# Homo sapiens SI, Sucrase-isomaltase, intestinal

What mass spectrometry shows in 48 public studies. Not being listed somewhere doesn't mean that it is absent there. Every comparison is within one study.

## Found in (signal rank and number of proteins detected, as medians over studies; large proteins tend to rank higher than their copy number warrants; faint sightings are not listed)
* jejunal mucosa | no. 40 of 6400 (1 study)
* ileum | no. 72 of 3500 (1 study)
* jejunal enterocytes | no. 120 of 6200 (1 study)
* ileal surface epithelium | no. 52 of 1100 (1 study)
* small intestine epithelium | no. 59 of 890 (1 study)
* feces | no. 51 of 610 (1 study)
* amniotic fluid | no. 160 of 1700 (2 studies, 100 to 220)
* intestine | no. 190 of 2400 (2 studies, 33 to 340)
* terminal ileum | no. 160 of 1500 (1 study)
* intestinal organoid monolayers (Homo sapiens with microbial community) | no. 330 of 6300 (1 study)
* jejunal enteroids | no. 390 of 6700 (1 study)
* choroid plexus organoids | no. 380 of 6300 (1 study)
* stool | no. 120 of 370 (1 study)
* pancreatic duct-like organoids | no. 500 of 4200 (1 study)
* municipal wastewater influent (microbial community with Homo sapiens) | no. 770 of 9000 (1 study)
* duodenum | no. 300 of 1300 (2 studies, 270 to 320)
* Caco-2 cells | no. 1200 of 4500 (3 studies, 53 to 2500)
* feces (microbial community with Homo sapiens) | no. 910 of 1600 (2 studies, 10 to 1800)
* SW1463 cells | no. 2200 of 8600 (1 study)
* Caco-2 cells (Homo sapiens with Severe acute respiratory syndrome coronavirus 2) | no. 1600 of 4900 (2 studies, 800 to 2500)
* VCaP cells | no. 1900 of 6300 (2 studies)
* colorectal tumor | no. 1900 of 6100 (3 studies, 830 to 6800)
* transplanted colon organoids | no. 3000 of 6700 (1 study)
* intestinal epithelial cell monolayers | no. 3100 of 5500 (1 study)
* colon | no. 3000 of 4500 (2 studies, 2800 to 3200)
* enteroids | no. 3500 of 6300 (1 study)
* sperm | no. 3800 of 6800 (2 studies, 2200 to 5300)
* MIA PaCa-2 cells | no. 4500 of 8600 (1 study)
* LNCaP cells | no. 4200 of 6300 (3 studies, 2400 to 6100)

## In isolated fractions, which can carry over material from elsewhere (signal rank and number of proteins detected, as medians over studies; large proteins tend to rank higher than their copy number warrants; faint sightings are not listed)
* feces, insoluble pellet (microbial community with Homo sapiens) | no. 1 of 30 (1 study)
* amniotic fluid, extracellular vesicles | no. 16 of 3400 (3 studies, 3 to 29)
* Caco-2 cells, membranes | no. 53 of 2600 (1 study)
* Caco-2 cells, extracellular vesicles | no. 79 of 1700 (1 study)
* wastewater, soluble fraction (Homo sapiens with Sus scrofa with Gallus gallus with Bos taurus with Rattus norvegicus with Mus musculus) | no. 54 of 620 (1 study)
* seminal plasma, extracellular vesicles | no. 210 of 720 (1 study)
* Caco-2 cells, culture medium | no. 460 of 2200 (1 study)

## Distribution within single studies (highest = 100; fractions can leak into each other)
* Caco-2 cells membranes 100

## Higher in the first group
* human jejunal enteroids derived from adult stem cells | basal-out suspension culture vs Matrigel culture, both in differentiation medium for 6 days | 2.1x (n=4)
* human jejunal enteroids derived from adult stem cells | apical-out suspension culture vs Matrigel culture, both in differentiation medium for 6 days | 7.4x (n=4)

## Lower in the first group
* albumin-depleted amniotic fluid from pregnant women | about 26 weeks vs about 20 weeks of gestation | 3.4x (n=7)
* albumin-depleted amniotic fluid from pregnant women | about 31-33 weeks vs about 20 weeks of gestation | 8x (n=7)
* albumin-depleted amniotic fluid from pregnant women | about 31-33 weeks vs about 26 weeks of gestation | 2.6x (n=7)
* extracellular vesicles isolated from human amniotic fluid | term vs second trimester gestation | 280x (n=6)
* human LNCaP cells grown in charcoal-stripped serum medium | 10 nM R1881 vs ethanol vehicle | quantified only in vehicle (n=3)